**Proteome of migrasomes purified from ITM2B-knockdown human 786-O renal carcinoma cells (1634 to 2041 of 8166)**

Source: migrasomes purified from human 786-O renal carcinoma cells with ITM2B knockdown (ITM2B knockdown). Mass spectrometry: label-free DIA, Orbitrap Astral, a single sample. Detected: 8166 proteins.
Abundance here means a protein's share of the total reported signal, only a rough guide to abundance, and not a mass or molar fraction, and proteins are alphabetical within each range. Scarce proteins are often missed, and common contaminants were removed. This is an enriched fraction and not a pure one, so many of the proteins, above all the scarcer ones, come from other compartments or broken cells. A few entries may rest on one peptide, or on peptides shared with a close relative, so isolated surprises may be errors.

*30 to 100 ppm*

| gene | protein name |
| --- | --- |
| AASS | Alpha-aminoadipic semialdehyde synthase, mitochondrial |
| ABCC4 | ATP-binding cassette sub-family C member 4 |
| ABCE1 | ATP-binding cassette sub-family E member 1 |
| ABCF1 | ATP-binding cassette sub-family F member 1 |
| ABHD10 | Palmitoyl-protein thioesterase ABHD10, mitochondrial |
| ABI1 | Abl interactor 1 |
| ACACA | Acetyl-CoA carboxylase 1 |
| ACADM | Medium-chain specific acyl-CoA dehydrogenase, mitochondrial |
| ACOX1 | Peroxisomal acyl-coenzyme A oxidase 1 |
| ACSL3 | Fatty acid CoA ligase Acsl3 |
| ACTL6A | Actin-like protein 6A |
| ACTR1A | Alpha-centractin |
| ADK | Adenosine kinase |
| AGPAT3 | 1-acyl-sn-glycerol-3-phosphate acyltransferase gamma |
| AKAP9 | A-kinase anchor protein 9 |
| ALG10 | Dol-P-Glc:Glc(2)Man(9)GlcNAc(2)-PP-Dol alpha-1,2-glucosyltransferase |
| ALG6 | Dolichyl pyrophosphate Man9GlcNAc2 alpha-1,3-glucosyltransferase |
| ANKRD50 | Ankyrin repeat domain-containing protein 50 |
| ANO10 | Anoctamin-10 |
| ANO6 | Anoctamin-6 |
| ANXA3 | Annexin A3 |
| AP1B1 | AP-1 complex subunit beta-1 |
| AP1G1 | AP-1 complex subunit gamma-1 |
| APEX1 | DNA repair nuclease/redox regulator APEX1 |
| APH1A | Gamma-secretase subunit APH-1A |
| APLP2 | Amyloid beta precursor like protein 2 |
| APOBEC3B | DNA dC->dU-editing enzyme APOBEC-3B |
| APP | Amyloid-beta precursor protein |
| ARHGEF5 | Rho guanine nucleotide exchange factor 5 |
| ARL6IP5 | PRA1 family protein 3 |
| ARMC5 | Armadillo repeat-containing protein 5 |
| ARMH3 | Armadillo-like helical domain-containing protein 3 |
| ARPC1A | Actin-related protein 2/3 complex subunit 1A |
| ASL | Argininosuccinate lyase |
| ATR | Serine/threonine-protein kinase ATR |
| ATXN10 | Ataxin-10 |
| AXL | Tyrosine-protein kinase receptor UFO |
| B4GALT7 | Beta-1,4-galactosyltransferase 7 |
| BAG6 | Large proline-rich protein BAG6 |
| BCAT2 | Branched-chain-amino-acid aminotransferase, mitochondrial |
| BCL2L1 | Bcl-2-like protein 1 |
| BFAR | Bifunctional apoptosis regulator |
| BICD2 | Protein bicaudal D homolog 2 |
| BIN1 | Myc box-dependent-interacting protein 1 |
| BMP1 | Bone morphogenetic protein 1 |
| BMPR2 | Bone morphogenetic protein receptor type-2 |
| BNIP1 | Vesicle transport protein SEC20 |
| BOLA2 | BolA-like protein 2 |
| BOP1 | Ribosome biogenesis protein BOP1 |
| BUB3 | Mitotic checkpoint protein BUB3 |
| C17orf75 | Protein Njmu-R1 |
| CARS1 | Cysteine--tRNA ligase, cytoplasmic |
| CBL | E3 ubiquitin-protein ligase CBL |
| CD46 | Membrane cofactor protein |
| CDK4 | Cyclin-dependent kinase 4 |
| CENPF | Centromere protein F |
| CEP78 | Centrosomal protein of 78 kDa |
| CHID1 | Chitinase domain-containing protein 1 |
| CHMP4A | Charged multivesicular body protein 4a |
| CHMP6 | Charged multivesicular body protein 6 |
| CHP1 | Calcineurin B homologous protein 1 |
| CIRBP | Cold-inducible RNA-binding protein |
| CISD2 | CDGSH iron-sulfur domain-containing protein 2 |
| CLPB | Mitochondrial disaggregase |
| CLPTM1L | Lipid scramblase CLPTM1L |
| CLPX | ATP-dependent clpX-like chaperone, mitochondrial |
| CNIH4 | Protein cornichon homolog 4 |
| COA3 | Cytochrome c oxidase assembly factor 3 homolog, mitochondrial |
| COG6 | Conserved oligomeric Golgi complex subunit 6 |
| COPE | Coatomer subunit epsilon |
| COPS2 | COP9 signalosome complex subunit 2 |
| COPS7A | COP9 signalosome complex subunit 7a |
| COX15 | Heme A synthase COX15 |
| CPB2 | Carboxypeptidase B2 |
| CPSF1 | Cleavage and polyadenylation specificity factor subunit 1 |
| CRAT | Carnitine O-acetyltransferase |
| CRK | Adapter molecule crk |
| CRKL | Crk-like protein |
| CROT | Peroxisomal carnitine O-octanoyltransferase |
| CTBP2 | C-terminal-binding protein 2 |
| CTR9 | RNA polymerase-associated protein CTR9 homolog |
| CTSB | Cathepsin B |
| CUL4B | Cullin-4B |
| CUTA | Protein CutA |
| DAGLB | Diacylglycerol lipase-beta |
| DAPK1 | Death-associated protein kinase 1 |
| DAZAP1 | DAZ-associated protein 1 |
| DCTN2 | Dynactin subunit 2 |
| DCUN1D1 | DCN1-like protein 1 |
| DDX1 | ATP-dependent RNA helicase DDX1 |
| DDX19A | ATP-dependent RNA helicase DDX19A |
| DDX6 | Probable ATP-dependent RNA helicase DDX6 |
| DHRS7B | Dehydrogenase/reductase SDR family member 7B |
| DHX57 | Putative ATP-dependent RNA helicase DHX57 |
| DNAJA3 | DnaJ homolog subfamily A member 3, mitochondrial |
| DNAJB12 | DnaJ homolog subfamily B member 12 |
| DNAJC10 | DnaJ homolog subfamily C member 10 |
| DNAJC3 | DnaJ homolog subfamily C member 3 |
| DOHH | Deoxyhypusine hydroxylase |
| DYNC1I2 | Cytoplasmic dynein 1 intermediate chain 2 |
| DYNC1LI2 | Cytoplasmic dynein 1 light intermediate chain 2 |
| DYRK1A | Dual specificity tyrosine-phosphorylation-regulated kinase 1A |
| EARS2 | Nondiscriminating glutamyl-tRNA synthetase EARS2, mitochondrial |
| EDC4 | Enhancer of mRNA-decapping protein 4 |
| EDIL3 | EGF-like repeat and discoidin I-like domain-containing protein 3 |
| EFTUD2 | 116 kDa U5 small nuclear ribonucleoprotein component |
| EHMT2 | Histone-lysine N-methyltransferase EHMT2 |
| EIF2AK4 | eIF-2-alpha kinase GCN2 |
| EIF2B1 | Translation initiation factor eIF2B subunit alpha |
| ELAC2 | Zinc phosphodiesterase ELAC protein 2 |
| ELP1 | Elongator complex protein 1 |
| EPB41L1 | Band 4.1-like protein 1 |
| EPHB1 | Ephrin type-B receptor 1 |
| EPHB2 | Ephrin type-B receptor 2 |
| EPS15 | Epidermal growth factor receptor substrate 15 |
| ERAP1 | Endoplasmic reticulum aminopeptidase 1 |
| ERBB2 | Receptor tyrosine-protein kinase erbB-2 |
| ERG28 | Ergosterol biosynthetic protein 28 homolog |
| ERGIC3 | Endoplasmic reticulum-Golgi intermediate compartment protein 3 |
| ERMP1 | Endoplasmic reticulum metallopeptidase 1 |
| FAHD1 | Oxaloacetate tautomerase FAHD1, mitochondrial |
| FAM136A | Protein FAM136A |
| FAM3C | Protein FAM3C |
| FASTKD3 | FAST kinase domain-containing protein 3, mitochondrial |
| FBXW8 | F-box/WD repeat-containing protein 8 |
| FEN1 | Flap endonuclease 1 |
| FKBP14 | Peptidyl-prolyl cis-trans isomerase FKBP14 |
| FKBP3 | Peptidyl-prolyl cis-trans isomerase FKBP3 |
| FMNL2 | Formin-like protein 2 |
| FOXRED1 | FAD-dependent oxidoreductase domain-containing protein 1 |
| FRYL | Protein furry homolog-like |
| FSTL1 | Follistatin-related protein 1 |
| FUBP1 | Far upstream element-binding protein 1 |
| FXN | Frataxin, mitochondrial |
| G3BP2 | Ras GTPase-activating protein-binding protein 2 |
| GADD45GIP1 | Large ribosomal subunit protein mL64 |
| GALK1 | Galactokinase |
| GAR1 | H/ACA ribonucleoprotein complex subunit 1 |
| GBE1 | 1,4-alpha-glucan-branching enzyme |
| GDI1 | Rab GDP dissociation inhibitor alpha |
| GEMIN4 | Gem-associated protein 4 |
| GIPC1 | PDZ domain-containing protein GIPC1 |
| GIT1 | ARF GTPase-activating protein GIT1 |
| GLG1 | Golgi apparatus protein 1 |
| GNPDA1 | Glucosamine-6-phosphate deaminase 1 |
| GOLGA4 | Golgin subfamily A member 4 |
| GOLGA7 | Golgin subfamily A member 7 |
| GPR89A/GPR89B | Golgi pH regulator A |
| GPX8 | Probable glutathione peroxidase 8 |
| GRK3 | G protein-coupled receptor kinase 3 |
| GTF3C4 | General transcription factor 3C polypeptide 4 |
| HEATR5A | HEAT repeat-containing protein 5A |
| HERC4 | Probable E3 ubiquitin-protein ligase HERC4 |
| HMGCL | Hydroxymethylglutaryl-CoA lyase, mitochondrial |
| HNRNPUL2 | Heterogeneous nuclear ribonucleoprotein U-like protein 2 |
| HRG | Histidine-rich glycoprotein |
| HSBP1 | Heat shock factor-binding protein 1 |
| HSD17B11 | Estradiol 17-beta-dehydrogenase 11 |
| IDH3G | Isocitrate dehydrogenase [NAD] subunit gamma, mitochondrial |
| IFT25 | Intraflagellar transport protein 25 homolog |
| IGSF3 | Immunoglobulin superfamily member 3 |
| IMPA1 | Inositol monophosphatase 1 |
| IMPDH1 | Inosine-5'-monophosphate dehydrogenase 1 |
| INPP5A | Inositol polyphosphate-5-phosphatase A |
| IRF3 | Interferon regulatory factor 3 |
| ITPR2 | Inositol 1,4,5-trisphosphate-gated calcium channel ITPR2 |
| JAK1 | Tyrosine-protein kinase JAK1 |
| KCNMA1 | Calcium-activated potassium channel subunit alpha-1 |
| KDELR2 | ER lumen protein-retaining receptor 2 |
| KDM5C | Lysine-specific demethylase 5C |
| KDSR | 3-ketodihydrosphingosine reductase |
| KIDINS220 | Kinase D-interacting substrate of 220 kDa |
| KIFBP | KIF-binding protein |
| KPNA3 | Importin subunit alpha-4 |
| KPNA4 | Importin subunit alpha-3 |
| KTN1 | Kinectin |
| L2HGDH | L-2-hydroxyglutarate dehydrogenase, mitochondrial |
| LACTB | Serine beta-lactamase-like protein LACTB, mitochondrial |
| LARP6 | La-related protein 6 |
| LCLAT1 | Lysocardiolipin acyltransferase 1 |
| LEMD2 | LEM domain-containing protein 2 |
| LIG3 | DNA ligase 3 |
| LMNB2 | Lamin-B2 |
| LNPEP | Leucyl-cystinyl aminopeptidase |
| LNPK | Endoplasmic reticulum junction formation protein lunapark |
| LPXN | Leupaxin |
| LRRC8C | Volume-regulated anion channel subunit LRRC8C |
| LRRFIP1 | Leucine-rich repeat flightless-interacting protein 1 |
| LSM3 | U6 snRNA-associated Sm-like protein LSm3 |
| LSM8 | U6 snRNA-associated Sm-like protein LSm8 |
| LYRM7 | Complex III assembly factor LYRM7 |
| MAD2L1 | Mitotic spindle assembly checkpoint protein MAD2A |
| MAPRE1 | Microtubule-associated protein RP/EB family member 1 |
| MAT2B | Methionine adenosyltransferase 2 subunit beta |
| MCM3 | DNA replication licensing factor MCM3 |
| MCRIP1 | Mapk-regulated corepressor-interacting protein 1 |
| MEAK7 | MTOR-associated protein MEAK7 |
| MFGE8 | Lactadherin |
| MMAB | Corrinoid adenosyltransferase MMAB |
| MMP14 | Matrix metalloproteinase-14 |
| MOGS | Mannosyl-oligosaccharide glucosidase |
| MPDU1 | Mannose-P-dolichol utilization defect 1 protein |
| MRPL15 | Large ribosomal subunit protein uL15m |
| MRPL16 | Large ribosomal subunit protein uL16m |
| MRPL18 | Large ribosomal subunit protein uL18m |
| MRPL20 | Large ribosomal subunit protein bL20m |
| MRPL27 | Large ribosomal subunit protein bL27m |
| MRPL28 | Large ribosomal subunit protein bL28m |
| MRPL4 | Large ribosomal subunit protein uL4m |
| MRPL45 | Large ribosomal subunit protein mL45 |
| MRPL58 | Large ribosomal subunit protein mL62 |
| MRPL9 | Large ribosomal subunit protein bL9m |
| MRPS10 | Small ribosomal subunit protein uS10m |
| MRPS16 | Small ribosomal subunit protein bS16m |
| MRPS17 | Small ribosomal subunit protein uS17m |
| MRPS27 | Small ribosomal subunit protein mS27 |
| MRPS30 | Large ribosomal subunit protein mL65 |
| MRPS31 | Small ribosomal subunit protein mS31 |
| MRPS5 | Small ribosomal subunit protein uS5m |
| MRPS9 | Small ribosomal subunit protein uS9m |
| MRRF | Ribosome-recycling factor, mitochondrial |
| MT-ATP8 | ATP synthase F(0) complex subunit 8 |
| MT-ND3 | NADH-ubiquinone oxidoreductase chain 3 |
| MT-ND5 | NADH-ubiquinone oxidoreductase chain 5 |
| MTAP | S-methyl-5'-thioadenosine phosphorylase |
| MTG1 | Mitochondrial ribosome-associated GTPase 1 |
| MTHFS | 5-formyltetrahydrofolate cyclo-ligase |
| MTSS1 | Protein MTSS 1 |
| MYO6 | Unconventional myosin-VI |
| NAA10 | N-alpha-acetyltransferase 10 |
| NADK2 | NAD kinase 2, mitochondrial |
| NAPA | Alpha-soluble NSF attachment protein |
| NAXE | NAD(P)H-hydrate epimerase |
| NCBP1 | Nuclear cap-binding protein subunit 1 |
| NCS1 | Neuronal calcium sensor 1 |
| NDUFA10 | NADH dehydrogenase [ubiquinone] 1 alpha subcomplex subunit 10, mitochondrial |
| NDUFA11 | NADH dehydrogenase [ubiquinone] 1 alpha subcomplex subunit 11 |
| NDUFB8 | NADH dehydrogenase [ubiquinone] 1 beta subcomplex subunit 8, mitochondrial |
| NDUFC2 | NADH dehydrogenase [ubiquinone] 1 subunit C2 |
| NDUFS1 | NADH-ubiquinone oxidoreductase 75 kDa subunit, mitochondrial |
| NDUFV2 | NADH dehydrogenase [ubiquinone] flavoprotein 2, mitochondrial |
| NECTIN3 | Nectin-3 |
| NEMF | Ribosome quality control complex subunit NEMF |
| NF2 | Merlin |
| NOP10 | H/ACA ribonucleoprotein complex subunit 3 |
| NPC1 | NPC intracellular cholesterol transporter 1 |
| NRDC | Nardilysin |
| NSUN4 | 5-cytosine rRNA methyltransferase NSUN4 |
| NT5C2 | Cytosolic purine 5'-nucleotidase |
| NT5DC2 | 5'-nucleotidase domain-containing protein 2 |
| NUP155 | Nuclear pore complex protein Nup155 |
| NUP160 | Nuclear pore complex protein Nup160 |
| NUP188 | Nucleoporin NUP188 |
| NUP205 | Nuclear pore complex protein Nup205 |
| NUP210 | Nuclear pore membrane glycoprotein 210 |
| OSGEPL1 | tRNA N6-adenosine threonylcarbamoyltransferase, mitochondrial |
| P3H4 | Endoplasmic reticulum protein SC65 |
| PACS1 | Phosphofurin acidic cluster sorting protein 1 |
| PAK2 | Serine/threonine-protein kinase PAK 2 |
| PCMT1 | Protein-L-isoaspartate(D-aspartate) O-methyltransferase |
| PDAP1 | 28 kDa heat- and acid-stable phosphoprotein |
| PDLIM7 | PDZ and LIM domain protein 7 |
| PEX14 | Peroxisomal membrane protein PEX14 |
| PGLS | 6-phosphogluconolactonase |
| PGM2 | Phosphopentomutase |
| PGP | Glycerol-3-phosphate phosphatase |
| PHLDA1 | Pleckstrin homology-like domain family A member 1 |
| PHLDA2 | Pleckstrin homology-like domain family A member 2 |
| PIGK | GPI-anchor transamidase |
| PIGS | GPI-anchor transamidase component PIGS |
| PIGU | GPI-anchor transamidase component PIGU |
| PIN1 | Peptidyl-prolyl cis-trans isomerase NIMA-interacting 1 |
| PIP5K1A | Phosphatidylinositol 4-phosphate 5-kinase type-1 alpha |
| PLCB3 | 1-phosphatidylinositol 4,5-bisphosphate phosphodiesterase beta-3 |
| PLEKHN1 | Pleckstrin homology domain-containing family N member 1 |
| PM20D2 | Xaa-Arg dipeptidase |
| PNPLA8 | Calcium-independent phospholipase A2-gamma |
| POFUT2 | GDP-fucose protein O-fucosyltransferase 2 |
| POLA1 | DNA polymerase alpha catalytic subunit |
| PPP1CC | Serine/threonine-protein phosphatase PP1-gamma catalytic subunit |
| PPP1R14B | Protein phosphatase 1 regulatory subunit 14B |
| PPP2CA | Serine/threonine-protein phosphatase 2A catalytic subunit alpha isoform |
| PPP2R5C | Serine/threonine-protein phosphatase 2A 56 kDa regulatory subunit gamma isoform |
| PRKACB | cAMP-dependent protein kinase catalytic subunit beta |
| PRKCI | Protein kinase C iota type |
| PRNP | Major prion protein |
| PROSER2 | Proline and serine-rich protein 2 |
| PSMD10 | 26S proteasome non-ATPase regulatory subunit 10 |
| PSMD5 | 26S proteasome non-ATPase regulatory subunit 5 |
| PSMG2 | Proteasome assembly chaperone 2 |
| PTCD3 | Small ribosomal subunit protein mS39 |
| PTGES2 | Prostaglandin E synthase 2 |
| PTMA | Prothymosin alpha |
| PTP4A1 | Protein tyrosine phosphatase type IVA 1 |
| PTPN1 | Tyrosine-protein phosphatase non-receptor type 1 |
| PUF60 | Poly(U)-binding-splicing factor PUF60 |
| PUS7L | Pseudouridylate synthase PUS7L |
| QDPR | Dihydropteridine reductase |
| QPRT | Nicotinate-nucleotide pyrophosphorylase [carboxylating] |
| RAB1B | Ras-related protein Rab-1B |
| RAB21 | Ras-related protein Rab-21 |
| RAB32 | Ras-related protein Rab-32 |
| RBX1 | E3 ubiquitin-protein ligase RBX1 |
| RDH11 | Retinol dehydrogenase 11 |
| REXO2 | Oligoribonuclease, mitochondrial |
| RICTOR | Rapamycin-insensitive companion of mTOR |
| RPL36 | Large ribosomal subunit protein eL36 |
| RPS15 | Small ribosomal subunit protein uS19 |
| RPS6KA1 | Ribosomal protein S6 kinase alpha-1 |
| RPTOR | Regulatory-associated protein of mTOR |
| RRAD | GTP-binding protein RAD |
| RRM2 | Ribonucleoside-diphosphate reductase subunit M2 |
| RUSF1 | RUS family member 1 |
| SACM1L | Phosphatidylinositol-3-phosphatase SAC1 |
| SARM1 | NAD(+) hydrolase SARM1 |
| SCAMP1 | Secretory carrier-associated membrane protein 1 |
| SCO1 | Protein SCO1 homolog, mitochondrial |
| SCRIB | Protein scribble homolog |
| SDF4 | 45 kDa calcium-binding protein |
| SDHC | Succinate dehydrogenase cytochrome b560 subunit, mitochondrial |
| SEC13 | Protein SEC13 homolog |
| SEC22B | Vesicle-trafficking protein SEC22b |
| SEC31A | Protein transport protein Sec31A |
| SELENOT | Thioredoxin reductase-like selenoprotein T |
| SEMA4C | Semaphorin-4C |
| SEMA7A | Semaphorin-7A |
| SERPINE1 | Plasminogen activator inhibitor 1 |
| SERPINF1 | Pigment epithelium-derived factor |
| SGTA | Small glutamine-rich tetratricopeptide repeat-containing protein alpha |
| SIGMAR1 | Sigma non-opioid intracellular receptor 1 |
| SLC12A7 | Solute carrier family 12 member 7 |
| SLC25A32 | Solute carrier family 25 member 32 |
| SLC30A7 | Zinc transporter 7 |
| SLC35B1 | Solute carrier family 35 member B1 |
| SLC35B2 | Adenosine 3'-phospho 5'-phosphosulfate transporter 1 |
| SLC39A10 | Zinc transporter ZIP10 |
| SLC4A2 | Anion exchange protein 2 |
| SLC7A1 | High affinity cationic amino acid transporter 1 |
| SMARCA5 | SWI/SNF-related matrix-associated actin-dependent regulator of chromatin subfamily A member 5 |
| SMC2 | Structural maintenance of chromosomes protein 2 |
| SMC4 | Structural maintenance of chromosomes protein 4 |
| SMCHD1 | Structural maintenance of chromosomes flexible hinge domain-containing protein 1 |
| SMG6 | Telomerase-binding protein EST1A |
| SMIM15 | Small integral membrane protein 15 |
| SNRPC | U1 small nuclear ribonucleoprotein C |
| SNX9 | Sorting nexin-9 |
| SPRYD7 | SPRY domain-containing protein 7 |
| SPTLC1 | Serine palmitoyltransferase 1 |
| SPTLC2 | Serine palmitoyltransferase 2 |
| SRI | Sorcin |
| SRP68 | Signal recognition particle subunit SRP68 |
| STK10 | Serine/threonine-protein kinase 10 |
| STK26 | Serine/threonine-protein kinase 26 |
| STX4 | Syntaxin-4 |
| STXBP3 | Syntaxin-binding protein 3 |
| SUGT1 | Protein SGT1 homolog |
| SUMF2 | Inactive C-alpha-formylglycine-generating enzyme 2 |
| SUPV3L1 | ATP-dependent RNA helicase SUPV3L1, mitochondrial |
| SYNPO | Synaptopodin |
| TAP2 | Antigen peptide transporter 2 |
| TCIRG1 | V-type proton ATPase 116 kDa subunit a 3 |
| TFB2M | Dimethyladenosine transferase 2, mitochondrial |
| TGFB1 | Transforming growth factor beta-1 proprotein |
| TIMM22 | Mitochondrial import inner membrane translocase subunit Tim22 |
| TIMM8B | Mitochondrial import inner membrane translocase subunit Tim8 B |
| TIPRL | TIP41-like protein |
| TMEM147 | BOS complex subunit TMEM147 |
| TMEM160 | Transmembrane protein 160 |
| TMEM161B | Transmembrane protein 161B |
| TMEM181 | Transmembrane protein 181 |
| TMEM87A | Transmembrane protein 87A |
| TMEM87B | Transmembrane protein 87B |
| TNFAIP2 | Tumor necrosis factor alpha-induced protein 2 |
| TNFRSF12A | Tumor necrosis factor receptor superfamily member 12A |
| TNPO2 | Transportin-2 |
| TOLLIP | Toll-interacting protein |
| TOM1L1 | TOM1-like protein 1 |
| TOR1A | Torsin-1A |
| TPMT | Thiopurine S-methyltransferase |
| TPP2 | Tripeptidyl-peptidase 2 |
| TRIOBP | TRIO and F-actin-binding protein |
| TRIP11 | Thyroid receptor-interacting protein 11 |
| TRUB2 | Pseudouridylate synthase TRUB2, mitochondrial |
| TST | Thiosulfate sulfurtransferase |
| TTC39C | Tetratricopeptide repeat protein 39C |
| TXNDC9 | Thioredoxin domain-containing protein 9 |
| TXNL1 | Thioredoxin-like protein 1 |
| TYSND1 | Peroxisomal leader peptide-processing protease |
| UBE2C | Ubiquitin-conjugating enzyme E2 C |
| UBE3A | Ubiquitin-protein ligase E3A |
| UCHL5 | Ubiquitin carboxyl-terminal hydrolase isozyme L5 |
| URM1 | Ubiquitin-related modifier 1 |
| USP24 | Ubiquitin carboxyl-terminal hydrolase 24 |
| VASP | Vasodilator-stimulated phosphoprotein |
| VAT1 | Synaptic vesicle membrane protein VAT-1 homolog |
| VPS13D | Intermembrane lipid transfer protein VPS13D |
| VPS45 | Vacuolar protein sorting-associated protein 45 |
| VPS72 | Vacuolar protein sorting-associated protein 72 homolog |
| VTA1 | Vacuolar protein sorting-associated protein VTA1 homolog |
| WDR82 | WD repeat-containing protein 82 |
| WFS1 | Wolframin |
| WWC1 | Protein KIBRA |
| WWC3 | Protein WWC3 |
| YIF1B | Protein YIF1B |
| ZC3H15 | Zinc finger CCCH domain-containing protein 15 |
| ZC3H7B | Zinc finger CCCH domain-containing protein 7B |
| ZC3HAV1 | Zinc finger CCCH-type antiviral protein 1 |
| ZYX | Zyxin |